== SYDE1 – Rho GTPase-activating protein SYDE1 in Homo sapiens ==

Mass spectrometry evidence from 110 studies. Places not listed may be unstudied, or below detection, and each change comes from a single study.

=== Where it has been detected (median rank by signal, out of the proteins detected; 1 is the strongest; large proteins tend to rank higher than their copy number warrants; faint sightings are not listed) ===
- 1321N1 cells: rank 2500 of 11000 (1 study)
- A375R cells: rank 1900 of 5600 (1 study)
- SK-MEL-28 cells: rank 3200 of 11000 (1 study)
- TIG-3 cells: rank 2700 of 6700 (1 study)
- iPSC-derived endothelial cells: rank 3000 of 6700 (1 study)
- cardiac fibroblasts: rank 2300 of 3900 (1 study)
- mesenchymal stem cells: rank 3300 of 6900 (2 studies, 2400 to 4200)
- H1299 cells: rank 3500 of 7500 (2 studies, 2700 to 4300)
- OVSAHO cells: rank 2900 of 5000 (1 study)
- CaOV3 cells: rank 2900 of 5000 (1 study)
- HFFF-TERT fibroblasts (Homo sapiens with human cytomegalovirus): rank 3200 of 5800 (1 study)
- ARPE-19 cells: rank 3800 of 8300 (1 study)
- A375 cells: rank 3400 of 6200 (6 studies, 2300 to 5800)
- BT-549 cells: rank 3700 of 7500 (1 study)
- hepatic stellate cells: rank 3600 of 6400 (1 study)
- aortic smooth muscle cells: rank 3300 of 5300 (1 study)
- fibroblasts: rank 3900 of 7300 (3 studies, 3100 to 4500)
- mesangial cells: rank 3800 of 6800 (1 study)
- MDA-MB-231 cells: rank 4500 of 9300 (5 studies, 3100 to 6000)
- hTERT RPE-1 cells: rank 4100 of 7800 (2 studies, 3800 to 4500)
- PSN1 cells: rank 4400 of 8900 (1 study)
- kidney tubular epithelial cells: rank 4500 of 9200 (1 study)
- synovial fibroblasts: rank 3700 of 6000 (1 study)
- IMR-90 cells: rank 4100 of 7500 (1 study)
- Huh7 cells: rank 4900 of 10000 (2 studies, 3800 to 6000)
- bone marrow mesenchymal stem cells: rank 3600 of 5500 (2 studies, 2700 to 4500)
- MRC-5 cells (Homo sapiens with Simian adenovirus Y25 with Severe acute respiratory syndrome coronavirus 2): rank 3700 of 5900 (1 study)
- HUVEC-CS cells: rank 3800 of 5900 (1 study)
- dermal fibroblasts: rank 3900 of 6400 (3 studies, 3100 to 4400)
- DKFZ-BT66 cells: rank 3700 of 5700 (1 study)
- U2OS cells: rank 4600 of 8700 (1 study)
- MRC-5 cells: rank 3800 of 5900 (1 study)
- K029A cells: rank 4000 of 6300 (1 study)
- LX-2 cells: rank 4400 of 7300 (2 studies, 3800 to 4900)
- bone marrow mesenchymal stromal cells: rank 3900 of 5800 (1 study)
- LM2 cells: rank 4400 of 7400 (1 study)
- BJ-5ta cells: rank 4100 of 6400 (1 study)
- lentoid bodies: rank 4900 of 8700 (1 study)
- LPS141 cells: rank 4800 of 8200 (1 study)
- fibroblasts (Homo sapiens with Murine respirovirus): rank 4600 of 7300 (1 study)
- cholangiocytes: rank 4600 of 7500 (1 study)
- AC16 cells: rank 4300 of 6500 (2 studies, 4300 to 4400)
- HMC3 cells: rank 4800 of 8100 (2 studies, 4700 to 4900)
- adrenal gland: rank 4300 of 6300 (1 study)
- osteoblasts: rank 4600 of 7100 (1 study)
- A2780 cells: rank 4300 of 6300 (2 studies, 3300 to 5400)
- T-REx-293 cells: rank 5300 of 8900 (1 study)
- giant cell tumor of bone cells: rank 4700 of 7000 (1 study)
- HAP1 cells: rank 4800 of 7100 (1 study)
- foreskin fibroblasts: rank 4800 of 7200 (1 study)
- HCT116 cells: rank 6000 of 11000 (1 study)
- 1BR3-hTERT cells: rank 5000 of 7400 (1 study)
- osteosarcoma cells: rank 4900 of 7100 (1 study)
- SK-MEL-147 cells: rank 5200 of 8000 (1 study)
- pancreatic tumor: rank 5100 of 7600 (1 study)
- SH-SY5Y cells: rank 5400 of 8400 (1 study)
- HT-1080 cells: rank 5500 of 8900 (1 study)
- D283 Med cells: rank 5800 of 9600 (1 study)
- PC-3 cells: rank 5600 of 9000 (1 study)
- NCI-H1975 cells: rank 5400 of 7900 (1 study)
- NCI-H2030 cells: rank 5500 of 7900 (1 study)
- SK-MEL-2 cells: rank 5600 of 8000 (1 study)
- PANC-1 cells: rank 6000 of 8600 (1 study)
- LS180 cells: rank 6800 of 11000 (1 study)
- HEK293 cells: rank 6300 of 9200 (3 studies, 6200 to 6400)

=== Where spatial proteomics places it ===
- nucleus: U2OS cells

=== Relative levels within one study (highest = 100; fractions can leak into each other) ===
- BT-549 cells 100, HCC1937 cells 36, SK-BR-3 cells 31, HCC1569 cells 30, down to MCF7 cells 20
- MDA-MB-157 cells 100, CAL-51 cells 77, HCC1143 cells 69, SUM149PT cells 37, down to HCC1419 cells 15
- BT-549 cells 100, MDA-MB-231 cells 98, MDA-MB-468 cells 42, HCC1937 cells 36, down to MDA-MB-453 cells 20
- iPSC-derived endothelial cells 100, HUVEC 22, induced pluripotent stem cells 7

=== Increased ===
- human ASC/TERT1 adipose-derived mesenchymal stem cells carrying an empty vector; osteogenic induction for 14 days vs growth medium (day 0), mock control cells: 1.6x (n=3)
- human HCC827 lung adenocarcinoma cells; gefitinib-resistant HCC827/GR vs parental HCC827: quantified only in GR resistant (n=3)
- human HCCLM3 hepatocellular carcinoma cells; TGFB1 (10 ng/mL, 48 h) vs untreated: 2.4x (n=3)
- human HEK293T cells; chronic heat stress 39 °C for 4 days vs 37 °C, wild type: 1.5x (n=3)
- human HFFF-TERT fibroblasts; MG132 (from 2 h after infection) vs no MG132, in vaccinia virus infection at 12 h: 1.4x (n=3)
- human iPSC-derived cardiomyocytes; day 60 vs day 5 of maturation, wild type: 6.7x (n=3)
- human iPSC-derived cardiomyocytes; day 60 vs day 5 of maturation, cTnC D65A mutant: 9.1x (n=3)
- human iPSC-derived endothelial cells vs human induced pluripotent stem cells; iPSC-derived endothelial cells (day 21) vs undifferentiated iPSCs: 12x (n=3)
- human K029A melanoma cells; chronic BRAF-inhibitor resistant vs parental, both DMSO-treated: 2.2x (n=3)
- human K029A melanoma cells; pitavastatin plus GGPP vs pitavastatin alone, in BRAF-inhibitor resistant cells: 1.3x (n=3)
- human high-grade serous ovarian cancer cells; BCL2 inhibitor (72 h) vs DMSO: 3.8x (n=3)
- human RD-ES Ewing sarcoma cells with doxycycline-inducible EWSR1-FLI1 shRNA; doxycycline-induced EWSR1-FLI1 knockdown vs untreated: 6.1x (n=3)
- primary human retinal endothelial cells; miR-143 mimic vs scrambled control miRNA: 1.7x (n=4)
- human U251 glioblastoma cells under continuous temozolomide treatment; temozolomide for 6 days vs untreated: 1.6x (n=5)

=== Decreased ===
- human 1BR3-hTERT immortalized fibroblasts; 6 Gy irradiation (48 h) vs untreated, in PBRM1 knockout cells: 1.6x (n=2)
- human A375 melanoma cells; vemurafenib (24 h) vs untreated: 2.1x (n=3)
- BRAF-inhibitor-resistant human A375R melanoma cells selected with PLX4032; CR-1-31-B (10 nM, 36 h) vs DMSO: 1.6x (n=4)
- adrenal gland tissue from children; adrenocortical tumour vs normal adrenal tissue: 2.1x (n=32)
- adipocytes differentiated in culture from stromal vascular fraction cells of human subcutaneous adipose tissue; rosiglitazone vs solvent control: 1.9x (n=7)
- embryoid bodies differentiated from human HS980 embryonic stem cells vs human HS980 embryonic stem cells; embryoid body differentiation vs undifferentiated stem cells: 1.4x (n=3)
- patient-derived GNS166 glioma stem cells cultured as adherent neural stem cell cultures; 5 µM FRB44 vs untreated: 3.2x (n=4)
- human Flp-In T-REx HEK293 cells inducibly expressing V5-FLAG-tagged GCase or empty vector; E326K GCase overexpression vs empty vector: 1.3x (n=2)
- human HEK293T cells; DMAC1 knockout vs wild type: 1.5x (n=3)
- human HepG2 hepatoma cells; acetaminophen plus interleukin-6 vs interleukin-6 alone: 3.8x (n=3)
- human HMC3 microglial cells; narciclasine (24 h) vs DMSO: 2.4x (n=3)
- human HMC3 microglial cells; Torin2 (24 h) vs DMSO: 2.2x (n=3)
- proliferative early-passage human IMR90 lung fibroblasts; Inflachromene (5 days) vs untreated: 1.5x (n=3)
- H9 human embryonic stem cells differentiating into induced neurons by NGN2 induction; day 1 vs day 0 of neuronal differentiation: 2.8x (n=2)
- H9 human embryonic stem cells differentiating into induced neurons by NGN2 induction; day 2 vs day 0 of neuronal differentiation: 3.1x (n=2)
- H9 human embryonic stem cells differentiating into induced neurons by NGN2 induction; day 4 vs day 0 of neuronal differentiation: 4.3x (n=2)
- H9 human embryonic stem cells differentiating into induced neurons by NGN2 induction; day 6 vs day 0 of neuronal differentiation: 4x (n=2); this study has 3 more such comparisons
- human induced pluripotent stem cells 201B7 vs human dermal fibroblasts HDF1388 in culture; iPSC 201B7 vs parental dermal fibroblasts: 6.6x (n=3)
- human Ff-I01 iPSCs differentiated into hepatocyte-like cells in 2D culture; day 11 of differentiation vs day 0 iPSCs: 2.6x (n=3)
- human K029A melanoma cells; pitavastatin (24 h) vs DMSO, in BRAF-inhibitor resistant cells: 1.3x (n=3)
- chronically BRAF-inhibitor adapted human K029A melanoma cells; pitavastatin (24 h) vs DMSO, in LacZ-expressing cells: 1.3x (n=3)
- immortalized human KM155C25 skeletal muscle satellite cells; differentiation day 1 (24 h) vs proliferating myoblasts (day -1): 1.3x (n=3)
- immortalized human KM155C25 skeletal muscle satellite cells; differentiation day 2 (48 h) vs proliferating myoblasts (day -1): 1.3x (n=3)
- immortalized human KM155C25 skeletal muscle satellite cells; differentiation day 3 (72 h) vs proliferating myoblasts (day -1): 1.9x (n=3)
- immortalized human KM155C25 skeletal muscle satellite cells; differentiation day 4 (96 h) vs proliferating myoblasts (day -1): 2.2x (n=3)
- human MDA-MB-231 breast cancer cells; WEHI-092 (10 µM, 24 h) vs DMSO: 2.2x (n=5)
- human MDA-MB-231 breast cancer cells; FT709 (10 µM, 24 h) vs DMSO: 2x (n=4)
- human MDA-MB-231 breast cancer cells; WEHI-092 (10 µM, 24 h) vs DMSO: 1.9x (n=4)
- human MDA-MB-231 breast cancer cells; WEHI-092 (6 h) vs DMSO: 3.2x (n=5)
- human MDA-MB-231 breast cancer cells; WEHI-092 (24 h) vs DMSO: 2.2x (n=5)
- human MDA-MB-231 triple-negative breast cancer cells; radioresistant vs parental (radiosensitive): 3.5x (n=3)
- Mel-167 circulating melanoma tumor cell line with doxycycline-inducible CTTN shRNA; doxycycline-induced CTTN knockdown vs uninduced: 1.7x (n=3)
- human NCI-H1944 lung adenocarcinoma cells; IFN-γ (24 h) vs no IFN-γ, both with PTP4A1 siRNA: 1.7x (n=3)
- human NCI-H1944 lung adenocarcinoma cells; IFN-γ (48 h) vs no IFN-γ, both with PTP4A1 siRNA: 2.3x (n=3)
- pancreatic cells differentiated in vitro from human embryonic stem cell line HUES8; day 59 duct-like organoids vs day 13 pancreatic progenitors: 1.5x (n=3)
- human PC3 cells; compound T (48 h) vs DMSO: 3.5x (n=3)
- in vitro differentiated human SGBS adipocytes; rosiglitazone vs DMSO (8 days): 1.7x (n=3)
- human SH-SY5Y neuroblastoma cells; differentiation for 10 days vs undifferentiated, wild type: 2x (n=3)
- human naive pluripotent stem cells differentiated in 2D culture toward trophectoderm; 2% DMSO vs N2B27 medium without DMSO: 1.7x
- tissue-engineered human veins; reconditioning with whole blood vs decellularized: 1.9x (n=15)

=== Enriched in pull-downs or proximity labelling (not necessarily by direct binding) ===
- streptavidin pull-downs of BioID-labelled proteins from human Flp-In T-REx 293 cells; PIH1D1 BioID vs EGFP BioID, with FBS: quantified only in PIH1D1 FBS (n=3)
- streptavidin pull-downs of biotinylated proteins from human Flp-In T-REx HEK293 cells; TurboID-SCAPER pull-down vs untagged cells, both with combretastatin A4: 3x (n=2)
- streptavidin BioID pull-downs from human LX-2 hepatic stellate cells; BirA-TAZ pull-down vs BirA empty: 2.3x (n=3)
- streptavidin pull-downs of APEX-biotinylated proteins from tetracycline-induced human U2OS cells under sodium arsenate stress; G3BP1-APEX vs NES-APEX pull-down, both with QUMA-1 and arsenate stress: 2.2x (n=4)
- APEX2 proximity-labelling streptavidin pull-downs from human U2OS Flp-In T-REx cells expressing mitochondria-anchored FRB-FIS1; APEX2-ULK1-K46I vs APEX2 alone, both tethered to mitochondria: 2.9x (n=3)

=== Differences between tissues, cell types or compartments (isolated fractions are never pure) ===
- Homo sapiens; hepatic stellate cells vs hepatocytes: quantified only in Stellate cells (n=3)
- Homo sapiens; HepG2 cells vs PH5CH hepatocytes: 160x lower (n=3)
- Homo sapiens; HLE cells vs PH5CH hepatocytes: 2.1x lower (n=3)
- Homo sapiens; KURAMOCHI vs NIHOVCAR3 cells: 1.8x lower (n=6)

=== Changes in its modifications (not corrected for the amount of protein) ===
- S224 phosphorylation (Q6ZW31): human cardiac myocytes (HCM) in culture; 10% serum (10 min) vs untreated: 6.9x higher (n=4)
- S231 phosphorylation (Q6ZW31): human U251 glioblastoma cells; 10 µM L41 (72 h) vs untreated: 2.2x lower (n=4)
- S51 and/or S66 phosphorylation (Q6ZW31): differentiated human SGBS adipocytes at day 12 vs human SGBS preadipocytes; differentiated adipocytes (solvent) vs preadipocytes: quantified only in solvent (n=4)
- S60 phosphorylation (Q6ZW31): human cardiac myocytes (HCM) in culture; 10% serum (10 min) vs untreated: 6.2x higher (n=4)
- S609 phosphorylation (Q6ZW31): human cardiac myocytes (HCM) in culture; 10% serum (10 min) vs untreated: 29x lower (n=4)
- S645 phosphorylation (Q6ZW31): human MIA PaCa-2 pancreatic cancer cells; MRTX1257 (24 h) vs DMSO: 1.4x lower (n=4)
- T222 phosphorylation (Q6ZW31): human MIA PaCa-2 cells; 10% serum (10 min) vs untreated: 30x lower (n=4)